**Plasmodium falciparum PF3D7_1214100 (GPI ethanolamine phosphate transferase 3, putative)**

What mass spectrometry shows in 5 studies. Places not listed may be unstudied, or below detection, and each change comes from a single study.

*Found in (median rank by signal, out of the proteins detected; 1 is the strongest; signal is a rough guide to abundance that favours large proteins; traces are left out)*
• cultured cells (Plasmodium falciparum with Homo sapiens); no. 860 of 2500 (1 study)
• cultured cells; no. 1300 of 3800 (2 studies, 1200 to 1400)
• gametocytes; no. 2100 of 4300 (1 study)
• asexual blood stage (Plasmodium falciparum with Homo sapiens); no. 3300 of 5900 (1 study)

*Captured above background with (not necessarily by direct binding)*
• rapalog-induced miniTurbo recruitment to PfVAP vs no rapalog [streptavidin pull-downs from Plasmodium falciparum 3D7 blood-stage parasites expressing 2xFKBP-PfVAP and FRB-miniTurbo]: 2.1-fold (n=3)